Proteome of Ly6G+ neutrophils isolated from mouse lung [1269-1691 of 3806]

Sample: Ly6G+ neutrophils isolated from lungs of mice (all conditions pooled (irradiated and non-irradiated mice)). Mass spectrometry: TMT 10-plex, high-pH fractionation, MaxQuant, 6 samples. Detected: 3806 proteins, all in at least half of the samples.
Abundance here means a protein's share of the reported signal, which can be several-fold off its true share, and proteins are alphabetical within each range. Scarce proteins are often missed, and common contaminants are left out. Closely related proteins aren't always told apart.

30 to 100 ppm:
Symbol	Description
Abca8a	ABC-type organic anion transporter ABCA8A
Acads	Short-chain specific acyl-CoA dehydrogenase, mitochondrial
Acap1	Arf-GAP with coiled-coil, ANK repeat and PH domain-containing protein 1
Acox3	Peroxisomal acyl-coenzyme A oxidase 3
Acss1	Acetyl-coenzyme A synthetase 2-like, mitochondrial
Actl6a	Actin-like protein 6A
Acyp1	Acylphosphatase-1
Add3	Gamma-adducin
Adsl	Adenylosuccinate lyase
Adss2	Adenylosuccinate synthetase isozyme 2
Agfg1	Arf-GAP domain and FG repeat-containing protein 1
Ago2	Protein argonaute-2
Ahcyl1	S-adenosylhomocysteine hydrolase-like protein 1
Aimp1	Aminoacyl tRNA synthase complex-interacting multifunctional protein 1
Aimp2	Aminoacyl tRNA synthase complex-interacting multifunctional protein 2
Akt1	RAC-alpha serine/threonine-protein kinase
Alad	Delta-aminolevulinic acid dehydratase
Aldh16a1	Aldehyde dehydrogenase family 16 member A1
Ankrd13a	Ankyrin repeat domain-containing protein 13A
Ap1m1	AP-1 complex subunit mu-1
Ap2s1	AP-2 complex subunit sigma
Ap3d1	AP-3 complex subunit delta-1
Arap1	Arf-GAP with Rho-GAP domain, ANK repeat and PH domain-containing protein 1
Arap3	Arf-GAP with Rho-GAP domain, ANK repeat and PH domain-containing protein 3
Arf6	ADP-ribosylation factor 6
Arfgef1	Brefeldin A-inhibited guanine nucleotide-exchange protein 1
Arglu1	Arginine and glutamate-rich protein 1
Arhgap17	Rho GTPase-activating protein 17
Arl8b	ADP-ribosylation factor-like protein 8B
Arpc5l	Actin-related protein 2/3 complex subunit 5-like protein
Arrb1	Beta-arrestin-1
As3mt	Arsenite methyltransferase
Asph	Aspartyl/asparaginyl beta-hydroxylase
Ass1	Argininosuccinate synthase
Atp5f1d	ATP synthase F(1) complex subunit delta, mitochondrial
Atp5f1e	ATP synthase F(1) complex subunit epsilon, mitochondrial
Atp5me	ATP synthase F(0) complex subunit e, mitochondrial
Atp5mg	ATP synthase F(0) complex subunit g, mitochondrial
Atp5mj	ATP synthase F(0) complex subunit j, mitochondrial
Atp5mk	ATP synthase F(0) complex subunit k, mitochondrial
Baz1b	Tyrosine-protein kinase BAZ1B
Blvrb	Flavin reductase (NADPH)
Bphl	Serine hydrolase BPHL
Brd3	Bromodomain-containing protein 3
Brk1	Protein BRICK1
Bub3	Mitotic checkpoint protein BUB3
Ca2	Carbonic anhydrase 2
Cab39	Calcium-binding protein 39
Cad	Multifunctional protein CAD
Calu	Calumenin
Caprin1	Caprin-1
Card9	Caspase recruitment domain-containing protein 9
Casp7	Caspase-7
Cbx5	Chromobox protein homolog 5
Cd44	CD44 antigen
Cfp	Properdin
Chmp3	Charged multivesicular body protein 3
Cisd2	CDGSH iron-sulfur domain-containing protein 2
Clint1	Clathrin interactor 1
Cmas	N-acylneuraminate cytidylyltransferase
Cmtr1	Cap-specific mRNA (nucleoside-2'-O-)-methyltransferase 1
Colgalt1	Procollagen galactosyltransferase 1
Cops4	COP9 signalosome complex subunit 4
Cops5	COP9 signalosome complex subunit 5
Cox5a	Cytochrome c oxidase subunit 5A, mitochondrial
Cox5b	Cytochrome c oxidase subunit 5B, mitochondrial
Cox6c	Cytochrome c oxidase subunit 6C
Cox7a2	Cytochrome c oxidase subunit 7A2, mitochondrial
Crat	Carnitine O-acetyltransferase
Crip1	Cysteine-rich protein 1
Crip2	Cysteine-rich protein 2
Crlf3	Cytokine receptor-like factor 3
Ctps1	CTP synthase 1
Ctps2	CTP synthase 2
Cybc1	Cytochrome b-245 chaperone 1
Ddi2	Protein DDI1 homolog 2
Ddx21	Nucleolar RNA helicase 2
Ddx23	Probable ATP-dependent RNA helicase DDX23
Ddx42	ATP-dependent RNA helicase DDX42
Def6	Differentially expressed in FDCP 6
Diaph2	Protein diaphanous homolog 2
Dlgap4	Disks large-associated protein 4
Dnaja1	DnaJ homolog subfamily A member 1
Dnajb6	DnaJ homolog subfamily B member 6
Dnajc5	DnaJ homolog subfamily C member 5
Dnajc9	DnaJ homolog subfamily C member 9
Dnm1l	Dynamin-1-like protein
Dock5	Dedicator of cytokinesis protein 5
Dpp7	Dipeptidyl peptidase 2
Dr1	Protein Dr1
Edf1	Endothelial differentiation-related factor 1
Eif2a	Eukaryotic translation initiation factor 2A
Eif3h	Eukaryotic translation initiation factor 3 subunit H
Eif3i	Eukaryotic translation initiation factor 3 subunit I
Eif3j1/Eif3j2	Eukaryotic translation initiation factor 3 subunit J-A
Eif3k	Eukaryotic translation initiation factor 3 subunit K
Eif3l	Eukaryotic translation initiation factor 3 subunit L
Eif3m	Eukaryotic translation initiation factor 3 subunit M
Eif4g1	Eukaryotic translation initiation factor 4 gamma 1
Eif5	Eukaryotic translation initiation factor 5
Eloa	Elongin-A
Emc1	ER membrane protein complex subunit 1
Epb41	Protein 4.1
Ergic1	Endoplasmic reticulum-Golgi intermediate compartment protein 1
Esyt2	Extended synaptotagmin-2
Evi2b	Protein EVI2B
Evl	Ena/VASP-like protein
Ewsr1	RNA-binding protein EWS
Exoc2	Exocyst complex component 2
Exoc4	Exocyst complex component 4
Exoc5	Exocyst complex component 5
Fabp4	Fatty acid-binding protein, adipocyte
Fau	Ubiquitin-like FUBI-ribosomal protein eS30 fusion protein
Fcer1g	High affinity immunoglobulin epsilon receptor subunit gamma
Fcho2	F-BAR domain only protein 2
Fes	Tyrosine-protein kinase Fes/Fps
Fgd3	FYVE, RhoGEF and PH domain-containing protein 3
Fkbp15	FK506-binding protein 15
Fkbp2	Peptidyl-prolyl cis-trans isomerase FKBP2
Fkbp3	Peptidyl-prolyl cis-trans isomerase FKBP3
Fmr1	Fragile X messenger ribonucleoprotein 1
Gabpa	GA-binding protein alpha chain
Gbe1	1,4-alpha-glucan-branching enzyme
Gbp7	Guanylate-binding protein 7
Gcn1	Stalled ribosome sensor GCN1
Gfus	GDP-L-fucose synthase
Gga1	ADP-ribosylation factor-binding protein GGA1
Gimap4	GTPase IMAP family member 4
Glb1	Beta-galactosidase
Glipr2	Golgi-associated plant pathogenesis-related protein 1
Gls	Glutaminase kidney isoform, mitochondrial
Gltp	Glycolipid transfer protein
Glyr1	Cytokine-like nuclear factor N-PAC
Gm2a	Ganglioside GM2 activator
Gmip	GEM-interacting protein
Gpx4	Phospholipid hydroperoxide glutathione peroxidase GPX4
Gripap1	GRIP1-associated protein 1
Gsk3b	Glycogen synthase kinase-3 beta
Gstk1	Glutathione S-transferase kappa 1
Guk1	Guanylate kinase
H2-L	H-2 class I histocompatibility antigen, L-D alpha chain
H3-3a/H3-5	Histone H3.3
Hdlbp	Vigilin
Hebp1	Heme-binding protein 1
Hgs	Hepatocyte growth factor-regulated tyrosine kinase substrate
Hip1	Huntingtin-interacting protein 1
Hmox1	Heme oxygenase 1
Hsd17b12	Very-long-chain 3-oxoacyl-CoA reductase
Hspa4l	Heat shock 70 kDa protein 4L
Iars2	Isoleucine--tRNA ligase, mitochondrial
Icam2	Intercellular adhesion molecule 2
Ide	Insulin-degrading enzyme
Ifi204	Interferon-activable protein 204
Ifi47	GTP-binding protein
Ifit1bl2	Interferon induced protein with tetratricopeptide repeats 1B like 2
Ik	Protein Red
Il36g	Interleukin-36 gamma
Ilf3	Interleukin enhancer-binding factor 3
Impdh1	Inosine-5'-monophosphate dehydrogenase 1
Impdh2	Inosine-5'-monophosphate dehydrogenase 2
Inhba	Inhibin beta A chain
Inpp1	Inositol polyphosphate 1-phosphatase
Irag2	Inositol 1,4,5-triphosphate receptor associated 2
Irak4	Interleukin-1 receptor-associated kinase 4
Iscu	Iron-sulfur cluster assembly enzyme ISCU
Isoc1	Isochorismatase domain-containing protein 1
Itsn2	Intersectin-2
Kcnab2	Voltage-gated potassium channel subunit beta-2
Kpna4	Importin subunit alpha-3
Lamb2	Laminin subunit beta-2
Lcmt1	Leucine carboxyl methyltransferase 1
Lgals9	Galectin-9
Limd2	LIM domain-containing protein 2
Lman1	Protein ERGIC-53
Lmo7	Lmo7 protein
LOC207685	Ig lambda-1 chain C region
Lpcat2	Lysophosphatidylcholine acyltransferase 2
Lrrc47	Leucine-rich repeat-containing protein 47
Luc7l2	Putative RNA-binding protein Luc7-like 2
Luc7l3	Luc7-like protein 3
Ly6c1/Ly6c2	Lymphocyte antigen 6C1
Lyz1	Lysozyme C-1
M6pr	Cation-dependent mannose-6-phosphate receptor
Magoh/Magohb	Protein mago nashi homolog
Mapk13	Mitogen-activated protein kinase 13
Mapkapk2	MAP kinase-activated protein kinase 2
Mat2a	S-adenosylmethionine synthase isoform type-2
Mcam	Cell surface glycoprotein MUC18
Mccc2	Methylcrotonoyl-CoA carboxylase beta chain, mitochondrial
Mcm2	DNA replication licensing factor MCM2
Mcm4	DNA replication licensing factor MCM4
Mcm5	DNA replication licensing factor MCM5
Mcm7	DNA replication licensing factor MCM7
Metap2	Methionine aminopeptidase 2
Mgam	Sucrase-isomaltase, intestinal
Micos13	MICOS complex subunit MIC13
Mob4	MOB-like protein phocein
Mpst	3-mercaptopyruvate sulfurtransferase
Mrc1	Macrophage mannose receptor 1
Mthfs	5-formyltetrahydrofolate cyclo-ligase
Mtpn	Myotrophin
Mybbp1a	Myb-binding protein 1A
Myg1	MYG1 exonuclease
Myo5a	Unconventional myosin-Va
Myo9b	Unconventional myosin-IXb
Myzap	Myocardial zonula adherens protein
Naa15	N-alpha-acetyltransferase 15, NatA auxiliary subunit
Naaa	N-acylethanolamine-hydrolyzing acid amidase
Nagk	N-acetyl-D-glucosamine kinase
Nap1l1	Nucleosome assembly protein 1-like 1
Nars1	Asparagine--tRNA ligase, cytoplasmic
Naxe	NAD(P)H-hydrate epimerase
Ndufa2	NADH dehydrogenase [ubiquinone] 1 alpha subcomplex subunit 2
Ndufa4	Cytochrome c oxidase subunit NDUFA4
Ndufa9	NADH dehydrogenase [ubiquinone] 1 alpha subcomplex subunit 9, mitochondrial
Ndufs2	NADH dehydrogenase [ubiquinone] iron-sulfur protein 2, mitochondrial
Ndufs3	NADH dehydrogenase [ubiquinone] iron-sulfur protein 3, mitochondrial
Necap2	Adaptin ear-binding coat-associated protein 2
Nfkb1	Nuclear factor NF-kappa-B p105 subunit
Nfs1	Cysteine desulfurase
Nherf2	Na(+)/H(+) exchange regulatory cofactor NHE-RF2
Nhlrc2	NHL repeat-containing protein 2
Niban2	Protein Niban 2
Nipsnap2	Protein NipSnap homolog 2
Nipsnap3b	Protein NipSnap homolog 3B
Nit2	Omega-amidase NIT2
Nmral1	NmrA-like family domain-containing protein 1
Nmt1	Glycylpeptide N-tetradecanoyltransferase 1
Nolc1	Nucleolar and coiled-body phosphoprotein 1
Nop58	Nucleolar protein 58
Npepl1	Probable aminopeptidase NPEPL1
Nrdc	Nardilysin
Nucks1	Nuclear ubiquitous casein and cyclin-dependent kinase substrate 1
Nudt3	Diphosphoinositol polyphosphate phosphohydrolase 1
Nudt5	ADP-sugar pyrophosphatase
Nup133	Nuclear pore complex protein Nup133
Nup37	Nucleoporin Nup37
Nup62	Nuclear pore glycoprotein p62
Nxf1	Nuclear RNA export factor 1
Oas3	2'-5'-oligoadenylate synthase 3
Pafah1b2	Platelet-activating factor acetylhydrolase IB subunit alpha2
Paics	Bifunctional phosphoribosylaminoimidazole carboxylase/phosphoribosylaminoimidazole succinocarboxamide synthetase
Pakap	PALM2-AKAP2 fusion protein
Parva	Alpha-parvin
Pcna	Proliferating cell nuclear antigen
Pcnp	PEST proteolytic signal-containing nuclear protein
Pcyox1	Prenylcysteine oxidase 1
Pcyt1a	Choline-phosphate cytidylyltransferase A
Pdcd5	Programmed cell death protein 5
Pdcd6	Programmed cell death protein 6
Pdlim2	PDZ and LIM domain protein 2
Pdlim5	PDZ and LIM domain protein 5
Pdlim7	PDZ and LIM domain protein 7
Pecam1	Platelet endothelial cell adhesion molecule
Pepd	Xaa-Pro dipeptidase
Pfkp	ATP-dependent 6-phosphofructokinase, platelet type
Pgrmc1	Membrane-associated progesterone receptor component 1
Pgrmc2	Membrane-associated progesterone receptor component 2
Pik3r1	Phosphatidylinositol 3-kinase regulatory subunit alpha
Pip4k2a	Phosphatidylinositol 5-phosphate 4-kinase type-2 alpha
Pirb	Paired immunoglobulin-like receptor B
Pitrm1	Presequence protease, mitochondrial
Plaa	Phospholipase A-2-activating protein
Plcb2	Phosphoinositide phospholipase C
Plcl2	Inactive phospholipase C-like protein 2
Pld4	5'-3' exonuclease PLD4
Pnn	Pinin
Podxl	Podocalyxin
Pom121	Nuclear envelope pore membrane protein POM 121
Pon2	Serum paraoxonase/arylesterase 2
Ppig	Peptidyl-prolyl cis-trans isomerase G
Ppm1g	Protein phosphatase 1G
Ppp1r18	Phostensin
Ppp1r2	Protein phosphatase inhibitor 2
Ppp2r2a	Serine/threonine-protein phosphatase 2A 55 kDa regulatory subunit B alpha isoform
Ppp2r5a	Serine/threonine-protein phosphatase 2A 56 kDa regulatory subunit alpha isoform
Ppp3ca	Protein phosphatase 3 catalytic subunit alpha
Ppp3r1	Calcineurin subunit B type 1
Ppp6r1	Serine/threonine-protein phosphatase 6 regulatory subunit 1
Ppwd1	Peptidylprolyl isomerase domain and WD repeat-containing protein 1
Prcp	Lysosomal Pro-X carboxypeptidase
Prkaa1	5'-AMP-activated protein kinase catalytic subunit alpha-1
Prkacb	cAMP-dependent protein kinase catalytic subunit beta
Prkag1	5'-AMP-activated protein kinase subunit gamma-1
Prkar2a	cAMP-dependent protein kinase type II-alpha regulatory subunit
Prkar2b	cAMP-dependent protein kinase type II-beta regulatory subunit
Prpf3	U4/U6 small nuclear ribonucleoprotein Prp3
Prpf4	U4/U6 small nuclear ribonucleoprotein Prp4
Prrc2c	Protein PRRC2C
Psat1	Phosphoserine aminotransferase
Psip1	PC4 and SFRS1-interacting protein
Psmb1	Proteasome subunit beta type-1
Psmb10	Proteasome subunit beta type-10
Psmb2	Proteasome subunit beta type-2
Psmb6	Proteasome subunit beta type-6
Psmd14	26S proteasome non-ATPase regulatory subunit 14
Psmd7	26S proteasome non-ATPase regulatory subunit 7
Psme2	Proteasome activator complex subunit 2
Pstpip2	Proline-serine-threonine phosphatase-interacting protein 2
Ptbp3	Polypyrimidine tract-binding protein 3
Ptgr2	Prostaglandin reductase 2
Ptgr3	Prostaglandin reductase-3
Ptgs1	Prostaglandin G/H synthase 1
Ptma	Prothymosin alpha
Pts	6-pyruvoyl tetrahydrobiopterin synthase
Qdpr	Dihydropteridine reductase
Rab32	Ras-related protein Rab-32
Rab5b	Ras-related protein Rab-5B
Rab8b	Ras-related protein Rab-8B
Rae1	mRNA export factor
Ralb	Ras-related protein Ral-B
Rangap1	Ran GTPase-activating protein 1
Rap1gds1	Rap1 GTPase-GDP dissociation stimulator 1
Rbm22	Pre-mRNA-splicing factor RBM22
Rbx1	E3 ubiquitin-protein ligase RBX1
Rcc1	Regulator of chromosome condensation
Rcor1	REST corepressor 1
Rel	Proto-oncogene c-Rel
Rexo2	Oligoribonuclease, mitochondrial
Rigi	Antiviral innate immune response receptor RIG-I
Ripor2	Rho family-interacting cell polarization regulator 2
Rnaset2b/Rnaset2a	Ribonuclease T2-B
Rnf114	E3 ubiquitin-protein ligase RNF114
Rpl11	Large ribosomal subunit protein uL5
Rpl14	Large ribosomal subunit protein eL14
Rpl15	Large ribosomal subunit protein eL15
Rpl18a	Large ribosomal subunit protein eL20
Rpl29	Large ribosomal subunit protein eL29
Rps10	Small ribosomal subunit protein eS10
Rps23	Small ribosomal subunit protein uS12
Rps7	Small ribosomal subunit protein eS7
Rras	Ras-related protein R-Ras
Rras2	Ras-related protein R-Ras2
Rufy1	RUN and FYVE domain-containing protein 1
S100a10	Protein S100-A10
Samd9l	Sterile alpha motif domain-containing protein 9-like
Sart1	U4/U6.U5 tri-snRNP-associated protein 1
Sec23a	Protein transport protein Sec23A
Sec24c	SEC24 homolog C, COPII coat complex component
Sec31a	Protein transport protein Sec31A
Sec62	Translocation protein SEC62
Selenof	Selenoprotein F
Serbp1	SERPINE1 mRNA-binding protein 1
Sf3a2	Splicing factor 3A subunit 2
Shmt1	Serine hydroxymethyltransferase, cytosolic
Sin3a	Paired amphipathic helix protein Sin3a
Sipa1	Signal-induced proliferation-associated protein 1
Sirt2	NAD-dependent protein deacetylase sirtuin-2
Slc25a1	Tricarboxylate transport protein, mitochondrial
Slc2a3	Solute carrier family 2, facilitated glucose transporter member 3
Slc3a2	Amino acid transporter heavy chain SLC3A2
Smarca4	SWI/SNF-related matrix-associated actin-dependent regulator of chromatin subfamily A member 4
Snap23	Synaptosomal-associated protein 23
Snrpa	U1 small nuclear ribonucleoprotein A
Snrpb/Snrpn	Small nuclear ribonucleoprotein-associated protein B
Snrpd1	Small nuclear ribonucleoprotein Sm D1
Snrpd2	Small nuclear ribonucleoprotein Sm D2
Snx1	Sorting nexin-1
Snx9	Sorting nexin-9
Son	Protein SON
Spcs1	Signal peptidase complex subunit 1
Spcs2	Signal peptidase complex subunit 2
Spcs3	Signal peptidase complex subunit 3
Specc1	Cytospin-B
Srm	Spermidine synthase
Srp68	Signal recognition particle subunit SRP68
Srp72	Signal recognition particle subunit SRP72
Srsf10	Serine/arginine-rich splicing factor 10
Srsf11	Serine and arginine-rich splicing factor 11
Srsf4	Serine/arginine-rich splicing factor 4
Stag2	Cohesin subunit SA-2
Stat3	Signal transducer and activator of transcription 3
Stk17b	Serine/threonine-protein kinase 17B
Stxbp5	Syntaxin-binding protein 5
Sumo1	Small ubiquitin-related modifier 1
Supt4h1b/Supt4h1a	Transcription elongation factor SPT4-B
Surf6	Surfeit locus protein 6
Swap70	Switch-associated protein 70
Tagln	Transgelin
Taok3	Serine/threonine-protein kinase TAO3
Tap1	Antigen peptide transporter 1
Tap2	Antigen peptide transporter 2
Tardbp	TAR DNA-binding protein 43
Tcerg1	Transcription elongation regulator 1
Tecr	Very-long-chain enoyl-CoA reductase
Tes	Testin
Tfg	PB1 domain-containing protein
Thoc2	THO complex subunit 2
Tmed2	Transmembrane emp24 domain-containing protein 2
Tmem33	Transmembrane protein 33
Tmx1	Thioredoxin-related transmembrane protein 1
Tmx3	Protein disulfide-isomerase TMX3
Tnfaip8l2	Tumor necrosis factor alpha-induced protein 8-like protein 2
Trappc13	Trafficking protein particle complex subunit 13
Trappc3	Trafficking protein particle complex subunit 3
Trnt1	CCA tRNA nucleotidyltransferase 1, mitochondrial
Tsg101	Tumor susceptibility gene 101 protein
Tuba1c	Tubulin alpha-1C chain
U2af1	Splicing factor U2AF 35 kDa subunit
Ube2d3	Ubiquitin-conjugating enzyme E2 D3
Ube2m	NEDD8-conjugating enzyme Ubc12
Ublcp1	Ubiquitin-like domain-containing CTD phosphatase 1
Ubr4	E3 ubiquitin-protein ligase UBR4
Uchl5	Ubiquitin carboxyl-terminal hydrolase isozyme L5
Ufc1	Ubiquitin-fold modifier-conjugating enzyme 1
Ugt1a7	UDP-glucuronosyltransferase 1A7
Unc119	Protein unc-119 homolog A
Upf1	Regulator of nonsense transcripts 1
Usp7	Ubiquitin carboxyl-terminal hydrolase 7
Utrn	Utrophin
Vamp7	Vesicle-associated membrane protein 7
Vps25	Vacuolar protein-sorting-associated protein 25
Vps26a	Vacuolar protein sorting-associated protein 26A
Vps36	Vacuolar protein-sorting-associated protein 36
Vta1	Vacuolar protein sorting-associated protein VTA1 homolog
Vwf	von Willebrand factor
Wdfy4	WD repeat- and FYVE domain-containing protein 4
Wdr26	WD repeat-containing protein 26
Wdr82	WD repeat-containing protein 82
Wipf1	WAS/WASL-interacting protein family member 1
Xrn2	5'-3' exoribonuclease 2
Yy1/Yy2	Transcriptional repressor protein YY1
Zc3hav1	Zinc finger CCCH-type antiviral protein 1